## Felis catus IGF2R – Insulin like growth factor 2 receptor [A0A5F5XQ21]

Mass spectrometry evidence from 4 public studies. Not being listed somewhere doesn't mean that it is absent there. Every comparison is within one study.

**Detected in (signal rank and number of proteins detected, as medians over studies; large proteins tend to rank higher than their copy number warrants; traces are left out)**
- adipose tissue; no. 25 of 350 (1 study)
- blood serum; no. 380 of 1600 (1 study)
- renal cortex; no. 960 of 2600 (1 study)
- oocytes; no. 1400 of 3200 (1 study)